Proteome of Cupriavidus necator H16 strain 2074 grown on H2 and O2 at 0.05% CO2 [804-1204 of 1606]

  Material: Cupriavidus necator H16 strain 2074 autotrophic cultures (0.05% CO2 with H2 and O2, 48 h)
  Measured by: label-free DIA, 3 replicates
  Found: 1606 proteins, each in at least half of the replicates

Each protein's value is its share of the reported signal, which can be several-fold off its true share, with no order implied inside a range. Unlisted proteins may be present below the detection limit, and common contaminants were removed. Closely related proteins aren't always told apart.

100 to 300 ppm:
gene,protein name
accB,Biotin carboxyl carrier protein of acetyl-CoA carboxylase
asmT,Putative acetylserotonin O-methyltransferase
cafA1,Ribonuclease G and E
crt,3-Hydroxybutyryl-CoA dehydratase
cysD,Sulfate adenylyltransferase subunit 2
denD,D-erythronate dehydrogenase
dnaA,Chromosomal replication initiator protein DnaA
edd2,Phosphogluconate dehydratase
era,GTPase Era
exbB2,Tol-Pal system protein TolQ
fdhB1,Formate dehydrogenase iron-sulfur subunit
ftsY,Signal recognition particle receptor FtsY
glgE,"Alpha-1,4-glucan:maltose-1-phosphate maltosyltransferase"
glyQ,Glycine--tRNA ligase alpha subunit
H16_A0008,5-Methylcytosine-specific restriction enzyme B
H16_A0147,Predicted hydrolase or acyltransferase (Alpha/beta hydrolase superfamily)
H16_A0152,Late embryogenesis abundant protein
H16_A0355,Pirin-like protein
H16_A0429,Glucoamylase
H16_A0772,"ABC-type transporter, periplasmic component: PAAT family"
H16_A0917,Predicted ATPase
H16_A0969,GGDEF family protein
H16_A0972,NAD(P)/FAD-dependent oxidoreductase
H16_A1001,DUF4136 domain-containing protein
H16_A1068,Acyl-CoA dehydrogenase
H16_A1199,Ferredoxin--NADP reductase 1
H16_A1207,Uncharacterized conserved protein
H16_A1465,Acetylornithine deacetylase/Succinyl-diaminopimelate desuccinylase or related deacylase
H16_A1971,Acyl-CoA synthetase (AMP-forming)/AMP-acid ligase II
H16_A2039,Putative phosphoenolpyruvate synthase regulatory protein
H16_A2344,Probable Fe(2+)-trafficking protein
H16_A2377,NADPH:quinone oxidoreductase
H16_A2508,Glycerol-3-phosphate dehydrogenase
H16_A2864,DUF5594 domain-containing protein
H16_A2914,Pyrimidine operon attenuation protein/uracil phosphoribosyltransferase
H16_A3022,"ABC-type transporter, periplasmic component"
H16_A3043,"Response regulator, NarL-family"
H16_A3060,Nucleotide-binding protein H16_A3060
H16_A3292,Molybdopterin oxidoreductase
H16_A3514,Long-chain-fatty-acid-CoA ligase
H16_A3588,"Putative peptidase, M20A subfamily"
H16_A3627,Putative glutamate--cysteine ligase 2
H16_A3722,4HBT domain-containing protein
H16_B0067,Metal-dependent hydrolase of the beta-lactamase superfamily
H16_B1110,Superoxide dismutase
H16_B1434,Predicted phosphoribosyltransferase
H16_B1911,Elongation factor G
H16_B2232,Lipoprotein
H16_B2345,PRC domain-containing protein
hemK1,Methylase of polypeptide chain release factors
hslJ,Heat shock protein
iclB,Isocitrate lyase
kynA,"Tryptophan 2,3-dioxygenase"
mnmE,tRNA modification GTPase MnmE
moeA2,Molybdopterin molybdenumtransferase
mog,Molybdopterin biosynthesis protein
nadE,Glutamine-dependent NAD(+) synthetase
phaP2,Phasin
phbI,Phosphoenolpyruvate-protein phosphotransferase
prfB,Peptide chain release factor 2
psd,Phosphatidylserine decarboxylase proenzyme
purK,N5-carboxyaminoimidazole ribonucleotide synthase
rpoZ,DNA-directed RNA polymerase subunit omega
rppH,RNA pyrophosphohydrolase
rsmH,Ribosomal RNA small subunit methyltransferase H
rsuA1,16S rRNA uridine-516 pseudouridylate synthase
serB1,Phosphoserine phosphatase
trpD,Anthranilate phosphoribosyltransferase

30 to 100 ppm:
gene name,description
aarF,Probable protein kinase UbiB
abmE,"Putative translation initiation inhibitor, yjgH family"
acrB6,Efflux pump membrane transporter
acrB8,Cation/multidrug efflux pump
aidB,"Acyl-CoA dehydrogenase, short-chain specific (Probable AidB protein)"
alpH,Allophanate hydrolase
amn,AMP nucleosidase
apaG,Protein ApaG
argAB,Amino-acid acetyltransferase
aroE,Shikimate dehydrogenase (NADP(+))
aroG2,Phospho-2-dehydro-3-deoxyheptonate aldolase
aroQ1,3-dehydroquinate dehydratase
atpB,ATP synthase subunit a
atpE,ATP synthase subunit c
atpH,ATP synthase subunit delta
bdxB,Benzoyl-CoA oxygenase component B
bhmT,Betainehomocysteine S-methyltransferase
bkdB,Dihydrolipoamide acetyltransferase component of pyruvate dehydrogenase complex
caiB,Predicted L-carnitine dehydratase/alpha-methylacyl-CoA racemase
catB1,Chloromuconate cycloisomerase
cbbYP,"Protein CbbY, plasmid"
cca,Multifunctional CCA protein
cobD,Cobalamin biosynthesis protein CobD
coq7,3-demethoxyubiquinol 3-hydroxylase
coxF,"Xanthine and CO dehydrogenase, maturation factor"
coxS2,"Aerobic-type carbon monoxide dehydrogenase homolog, 2Fe-2S iron-sulfur subunit"
cpaB3,Flp pilus assembly protein CpaB
cpoB,Cell division coordinator CpoB
ctaE,Cytochrome-c oxidase
cyoB1,"Bo3-type quinol oxidase, subunit I"
dam,50S ribosomal protein L3 glutamine methyltransferase
dnaB,Replicative DNA helicase
dppB1,"ABC-type transporter, permease component: PepT family"
dppD1,"ABC-type transporter, duplicated ATPase domains:PepT family"
dppD2,"ABC-type transporter, duplicated ATPase domains:PepT family"
edd1,Phosphogluconate dehydratase
fdoI,Formate dehydrogenase gamma subunit
fnr3,"Transcriptional regulator, FNR-like"
folE2,GTP cyclohydrolase FolE2
fumC,Fumarate hydratase class II
galM,Aldose 1-epimerase
gbd,NAD-dependent 4-hydroxybutyrate dehydrogenase
gcvH,Glycine cleavage system H protein
gcvT2,Aminomethyltransferase
gdpD,Glycerophosphoryl diester phosphodiesterase
ggt2b,Glutathione hydrolase proenzyme
glcD1,Glycolate oxidase subunit GlcD
glcF,Glycolate oxidase iron-sulfur subunit
glnE,Bifunctional glutamine synthetase adenylyltransferase/adenylyl-removing enzyme
gmk,Guanylate kinase
greA1,Transcription elongation factor GreA
groELb,60 kDa chaperonin
grpE,Protein GrpE
gspD,General secretion pathway protein D
H16_A0004,Site-specific DNA-methyltransferase (adenine-specific)
H16_A0104,CHAD domain-containing protein
H16_A0107,Trans-aconitate 6-methyltransferase
H16_A0118,DUF484 family protein
H16_A0142,Enoyl-CoA hydratase
H16_A0160,Cell division protein ftsN
H16_A0171,Dehydrogenase with different specificities (Related to short-chain alcohol dehydrogenases)
H16_A0174,Phosphoglycolate phosphatase
H16_A0185,D-3-Phosphoglycerate dehydrogenase
H16_A0197,Predicted hydrolase or acyltransferase
H16_A0203,Signal transduction histidine kinase
H16_A0225,Predicted esterase of the alpha-beta hydrolase superfamily
H16_A0231,3-deoxy-D-manno-oct-2-ulosonic acid (Kdo) hydroxylase
H16_A0250,Soluble lytic murein transglycosylase
H16_A0258,Short chain dehydrogenase
H16_A0289,"ABC-type transporter, periplasmic component: HAAT family"
H16_A0362,Maleylacetoacetate isomerase
H16_A0444,DUF971 domain-containing protein
H16_A0452,DUF502 domain-containing protein
H16_A0459,"Transcriptional regulator, TetR/AcrR-family"
H16_A0462,Acetyl-CoA C-acyltransferase
H16_A0464,Enoyl-CoA hydratase/carnithine racemase
H16_A0470,"Transcriptional regulator, LysR-family"
H16_A0474,"ABC-type transporter, permease component: PAAT family"
H16_A0481,"Predicted redox protein, regulator of disulfide-bond formation"
H16_A0520,"D,D-heptose 1,7-bisphosphate phosphatase"
H16_A0537,Uncharacterized protein conserved in bacteria
H16_A0543,"Response regulator, OmpR-family"
H16_A0619,YcaC related amidohydrolase
H16_A0654,Hemolysin-coregulated protein
H16_A0667,Membrane protein
H16_A0668,RNA-binding protein
H16_A0756,Uncharacterized protein
H16_A0776,"ABC-type transporter, ATPase and permease components: Prot2E family"
H16_A0790,DUF2059 domain-containing protein
H16_A0813,Lipoprotein
H16_A0904,"ABC-type transporter, ATPase and permease components: LipidE family"
H16_A0906,Alkylhydroperoxidase
H16_A0916,Probable transcriptional regulatory protein H16_A0916
H16_A0925,"2,5-dihydroxypyridine 5,6-dioxygenase"
H16_A0960,Uncharacterized protein
H16_A0975,Methyltranfer_dom domain-containing protein
H16_A0989,Lipoprotein
H16_A0992,Uncharacterized protein
H16_A0993,Membrane protein
H16_A1004,Outer membrane protein (Porin)
H16_A1020,Periplasmic molybdate-binding protein/domain
H16_A1042,Putative lipoprotein
H16_A1067,Acyl-CoA dehydrogenase
H16_A1070,Acyl dehydratase
H16_A1110,Probable extra-cytoplasmic solute receptor
H16_A1120,Cytochrome c553
H16_A1191,Heat shock protein 33 (HSP33)
H16_A1192,Carbonic anhydrase / acetyltransferase
H16_A1197,Acyl-CoA synthetase
H16_A1232,"Transcriptional regulator, IclR-family"
H16_A1248,"Predicted signal transduction protein containingCHASE, PAS, GGDEF and EAL domains"
H16_A1389,"Transcriptional regulator, IclR-family"
H16_A1391,Iron-sulfur cluster-binding protein
H16_A1404,ADP-ribose pyrophosphatase
H16_A1414,"ABC-type transporter, periplasmic component"
H16_A1458,GNAT family N-acetyltransferase
H16_A1519,Acyl-CoA synthetase (AMP-forming)/AMP-acid ligase II
H16_A1552,Predicted phosphatase homolog to the C-terminal domain of histone macroH2A1
H16_A1580,DUF4136 domain-containing protein
H16_A1592,Hypothetical membrane spanning protein
H16_A1602,Arylsulfatase A or related enzyme
H16_A1616,Acetyl-coenzyme A synthetase
H16_A1625,DUF2760 domain-containing protein
H16_A1714,Predicted acyl dehydratase
H16_A1908,2-methyl-aconitate isomerase
H16_A1917,Glutamine amidotransferase
H16_A2040,23S rRNA methyltransferase
H16_A2152,Short chain dehydrogenase
H16_A2215,Dienelactone hydrolase or related enzyme
H16_A2230,Putative 4-hydroxy-4-methyl-2-oxoglutarate aldolase
H16_A2257,"ABC-type transporter, periplasmic component"
H16_A2274,Predicted Phosphate transport regulator
H16_A2280,Glutaminase-asparaginase (Amidohydrolase)
H16_A2303,Probable extra-cytoplasmic solute receptor
H16_A2309,Pseudouridine synthase
H16_A2352,Putative NADH-flavin reductase
H16_A2387,"Transcriptional regulator, LysR-family"
H16_A2514,Uncharacterized protein
H16_A2575,Periplasmic serine protease (ClpP class)
H16_A2577,Predicted phosphatase
H16_A2586,Lactate dehydrogenase or related dehydrogenase
H16_A2588,Hypothetical membrane spanning protein
H16_A2642,"ABC-type transporter, periplasmic component: PepT family"
H16_A2649,"Universal stress protein, UspA family"
H16_A2657,Predicted metal-dependent hydrolase related to alanyl-tRNA synthetase HxxxH domain
H16_A2742,AMP nucleosidase
H16_A2761,NADH pyrophosphatase I of the Nudix family of hydrolases
H16_A2763,Tautomerase
H16_A2772,Probable extra-cytoplasmic solute receptor
H16_A2775,Hypothetical membrane spanning protein
H16_A2791,Uncharacterized protein
H16_A2795,Thioredoxin domain-containing protein
H16_A2821,Hypothetical membrane spanning protein
H16_A2860,Acetoacetyl-CoA synthetase
H16_A2898,Glycosyltransferase
H16_A2973,ATPase
H16_A3003,"ABC-type transporter, periplasmic component: HAAT family"
H16_A3004,3-Hydroxyisobutyrate dehydrogenase
H16_A3007,Zn-dependent protease with chaperone function
H16_A3045,Bifunctional riboflavin kinase/FMN adenylyltransferase
H16_A3071,Putative acetyltransferase protein
H16_A3090,Cobalamin adenosyltransferase
H16_A3121,Polyisoprenoid-binding protein
H16_A3122,Polyisoprenoid-binding protein
H16_A3134,2-hydroxychromene-2-carboxylate isomerase
H16_A3169,Thioredoxin-like protein
H16_A3300,DUF2891 domain-containing protein
H16_A3329,"Unassigned peptidase, M61 subfamily (Glycyl aminopeptidase)"
H16_A3331,Thiol:disulfide interchange protein
H16_A3332,FAD-binding Monooxygenase
H16_A3345,Aldehyde dehydrogenase (NAD(+))
H16_A3400,GTP cyclohydrolase 1 type 2 homolog
H16_A3401,Periplasmic serine endoprotease DegP-like
H16_A3488,Dienelactone hydrolase or related enzyme
H16_A3546,NYN domain-containing protein
H16_A3570,Cytochrome c551/c552
H16_A3592,Short chain dehydrogenase
H16_A3655,"ABC-type transporter, periplasmic component"
H16_A3662,"ABC-type transporter, ATPase component: HAAT family"
H16_A3673,Ornithine cyclodeaminase
H16_A3701,Putative peptidoglycan binding domain
H16_A3705,"Transcriptional regulator, LysR-family"
H16_A3726,"Response regulator, OmpR-family"
H16_B0053,Probable extra-cytoplasmic solute receptor
H16_B0060,Conserved hypothetical membrane protein
H16_B0061,"ABC-type transporter, periplasmic component"
H16_B0150,OsmC family peroxiredoxin
H16_B0171,Conserved hypothetical membrane protein
H16_B0174,Acyl-CoA synthetase (AMP-forming)/AMP-acid ligase II
H16_B0175,Dienelactone hydrolase or related enzyme
H16_B0512,Probable extra-cytoplasmic solute receptor
H16_B0571,Glutathione S-transferase
H16_B0585,CsbD domain-containing protein
H16_B0610,DUF899 domain-containing protein
H16_B0676,Acyl-CoA dehydrogenase
H16_B0747,"Transcriptional regulator, IclR-family"
H16_B0759,Acetyl-CoA acetyltransferase
H16_B1096,"Putative peptidase, M20A subfamily"
H16_B1121,ABM domain-containing protein
H16_B1159,Transcriptional regulator
H16_B1180,Hydroxypyruvate/pyruvate aldolase
H16_B1188,Enoyl-CoA hydratase/isomerase
H16_B1194,S-formylglutathione hydrolase
H16_B1216,CBS domain protein
H16_B1259,Uncharacterized protein
H16_B1303,YncE family protein
H16_B1432,Universal stress protein
H16_B1492,zf-TFIIB domain-containing protein
H16_B1587,Hypothetical membrane associated protein
H16_B1597,GTP cyclohydrolase
H16_B1632,DUF3141 domain-containing protein
H16_B1637,4-Amino-4-deoxy-L-arabinose transferase or related glycosyltransferase of PMT family
H16_B1645,3-dmu-9_3-mt domain-containing protein
H16_B1657,3-Hydroxyisobutyrate dehydrogenase
H16_B1672,Helix-turn-helix XRE-family like protein
H16_B1759,Putative hydro-lyase H16_B1759
H16_B1785,"Response regulator, OmpR-family"
H16_B1826,Acyl-CoA dehydrogenase
H16_B2025,"Cold shock protein, DNA-binding"
H16_B2032,ATPase involved in chromosome partitioning
H16_B2043,Bifunctional diguanylate cyclase/phosphodiesterase
H16_B2178,Peptidyl-prolyl cis-trans isomerase
H16_B2199,Lipopolysaccharide N-acetylglucosaminyl transferase
H16_B2200,Lipopolysaccharide N-acetylglucosaminyl transferase
H16_B2338,Uncharacterized protein
H16_B2498,Intracellular protease/amidase
H16_B2508,Predicted oxidoreductase
H16_B2509,Dehydrogenase (Flavoprotein)
H16_B2545,"Transcriptional regulator, IclR-family"
H16_B2561,Lactate dehydrogenase or related dehydrogenase
hcaD,Uncharacterized NAD(FAD)-dependent dehydrogenase
helZ2,"Putative helicase, superfamily II"
hemE,Uroporphyrinogen decarboxylase
hemN,Oxygen-independent coproporphyrinogen III oxidase
hemXD,Two domain protein: Uroporphyrinogen-III synthase/methylase
hoxA,Hydrogenase transcriptional regulatory protein HoxA
hprK,HPr kinase/phosphorylase
hprT,Hypoxanthine-guanine phosphoribosyltransferase
htpX3,Protease HtpX homolog
hutH,Histidine ammonia-lyase
hypA,Hydrogenase maturation factor HypA
hypC,Hydrogenase maturation factor HypC
hypF2,Carbamoyltransferase HypF2
hypX,Hydrogenase maturation protein
iclA,Isocitrate lyase
infA1,Translation initiation factor IF-1 1
iscA,Iron-binding protein IscA
kdsB,3-deoxy-manno-octulosonate cytidylyltransferase
kynU,Kynureninase
lapB,Lipopolysaccharide assembly protein B
lepB,Signal peptidase I
leuB1,D-malate dehydrogenase (decarboxylating)
livF1,"ABC-type transporter, ATPase component: HAAT family"
livG2,"ABC-type transporter, ATPase component: HAAT family"
lldP1,L-lactate permease
lpxB,Lipid-A-disaccharide synthase
maiA,Maleate isomerase
map,Methionine aminopeptidase
mfd,Transcription-repair-coupling factor
minC,Probable septum site-determining protein MinC
minE,Cell division topological specificity factor
mltB,Membrane-bound lytic murein transglycosylase B
mmsA2,Methylmalonate-semialdehyde dehydrogenase
moeA1,Molybdopterin molybdenumtransferase
mraZ,Transcriptional regulator MraZ
mscS3,Small-conductance mechanosensitive channel
murG,UDP-N-acetylglucosamine--N-acetylmuramyl-(pentapeptide) pyrophosphoryl-undecaprenol N-acetylglucosamine transferase
nadB,L-aspartate oxidase
narH2,Respiratory nitrate reductase beta chain (NarH)
ndh,NADH dehydrogenase type2
nit,Nitrilase
norA,Iron-sulfur cluster repair protein YtfE
norB2,Nitric oxide reductase qNor type (NorB2)
nosC,Putative cytochrome c-type protein
nudJ,Phosphatase NudJ
nuoI,NADH-quinone oxidoreductase subunit I
nuoJ,NADH-quinone oxidoreductase subunit J
opgG,Glucans biosynthesis protein G
orn,Oligoribonuclease
otsB,Trehalose 6-phosphate phosphatase
oxyR,Oxidative stress-inducible genes activator
pA2,Replication initiation protein RepA
paaE1,"Phenylacetic acid degradation protein E,flavodoxin reductase"
parA,Putative partitioning protein
parB3,Chromosome partitioning protein ParB
pcaF,3-oxoadipyl-CoA thiolase
pdxJ,Pyridoxine 5'-phosphate synthase
pgam2,Phosphoglycerate mutase 2 protein
phaB3,Acetoacetyl-CoA reductase
phaZc,3-hydroxybutyrate-oligomer hydrolase
PHG114,DUF1326 domain-containing protein
PHG126,"Probable ferrisiderophore receptor protein, TonB dependent"
PHG166,Uncharacterized protein
PHG180,H-NS-like protein
PHG235,Rrf2 family transcriptional regulator
PHG274,Probable peptidyl-prolyl cis-trans isomerase
phhR,"Response regulator, OmpR-family"
phnD2,"ABC-type transporter, periplasmic component: PhnT family"
phoH,"Phosphate starvation-inducible protein PhoH,predicted ATPase"
pilQ2,Type IV pilus biogenesis and competence protein PilQ
prfC,Peptide chain release factor 3
proA,Gamma-glutamyl phosphate reductase
proB,Glutamate 5-kinase
pspE2,Rhodanese-related sulfurtransferase
pta1,Phosphotransacetylase
purE,N5-carboxyaminoimidazole ribonucleotide mutase
purN,Phosphoribosylglycinamide formyltransferase
pyrF,Orotidine 5'-phosphate decarboxylase
queF,NADPH-dependent 7-cyano-7-deazaguanine reductase
rdgC,Recombination-associated protein RdgC
rhlE2,"ATP-dependent helicase, superfamily II DNA and RNA helicase"
rimP,Ribosome maturation factor RimP
rluA1,Pseudouridine synthase
rph,Ribonuclease PH
rseB,Negative regulator of sigma24 activity
secF,Protein-export membrane protein SecF
slpA,FKBP-type peptidyl-prolyl cis-trans isomerase 2
spoU,23S rRNA (guanosine-2'-O-)-methyltransferase RlmB
sun2,tRNA and rRNA cytosine-C5-methylase
tagH,"ABC-type transporter, ATPase component"
thiF,Dinucleotide-utilizing enzyme involved in molybdopterin thiamine biosynthesis family 2
thiO,Thiamine biosynthesis oxidoreductase
thyA,Thymidylate synthase
tmk,Thymidylate kinase
trpC,Indole-3-glycerol phosphate synthase
tyrA,Prephenate dehydrogenase
ubiG,Ubiquinone biosynthesis O-methyltransferase
ubiH,2-Polyprenyl-6-methoxyphenol hydroxylase or related FAD-dependent oxidoreductase
uvrA1,UvrABC system protein A
uvrB,UvrABC system protein B
uvrC,UvrABC system protein C
wcaA,Glycosyltransferase involved in cell wall biogenesis
zapD,Cell division protein ZapD